**Bacteroides thetaiotaomicron BT_3841, FKBP-type peptidyl-prolyl cis-transisomerase (Trigger factor) [Q8A130]**

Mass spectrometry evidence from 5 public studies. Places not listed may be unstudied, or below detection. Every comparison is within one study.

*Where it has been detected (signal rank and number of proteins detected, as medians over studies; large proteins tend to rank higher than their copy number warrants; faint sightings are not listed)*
* cultured cells | #84 of 1900 (4 studies, 36 to 100)
* cultured cells (Bacteroides thetaiotaomicron with Agathobacter rectalis) | #86 of 2000 (1 study)

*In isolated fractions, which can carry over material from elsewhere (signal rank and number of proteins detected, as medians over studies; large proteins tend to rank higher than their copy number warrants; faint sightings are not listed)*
* cultured cells, membranes | #440 of 3200 (1 study)

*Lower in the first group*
* egg-white protein vs glucose as sole carbon source — Bacteroides thetaiotaomicron VPI-5482 cultures in minimal medium — 1.7-fold (n=3)
* mucin vs glucose as sole carbon source — Bacteroides thetaiotaomicron VPI-5482 cultures in minimal medium — 1.5-fold (n=3)
* rokA (glucokinase) deletion vs wild type — whole cells of Bacteroides thetaiotaomicron VPI-5482 — 2-fold (n=5)
* rokA deletion in ppGpp0 background vs ppGpp0 alone — whole cells of Bacteroides thetaiotaomicron VPI-5482 — 2.3-fold (n=6)